**Xenopus laevis psmb5.L, Proteasome subunit beta**

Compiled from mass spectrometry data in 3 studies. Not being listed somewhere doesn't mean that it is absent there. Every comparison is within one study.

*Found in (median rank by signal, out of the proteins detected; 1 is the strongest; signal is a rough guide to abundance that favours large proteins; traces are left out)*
D11 blastomere [no. 160 of 430 (1 study)]
oocytes [no. 780 of 5100 (1 study)]

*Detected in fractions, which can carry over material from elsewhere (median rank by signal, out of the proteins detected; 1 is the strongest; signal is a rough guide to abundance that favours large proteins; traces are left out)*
egg extract, sucrose gradient fraction [no. 200 of 2000 (1 study)]
D11 blastomere, aspirated subcellular portion [no. 230 of 1200 (1 study)]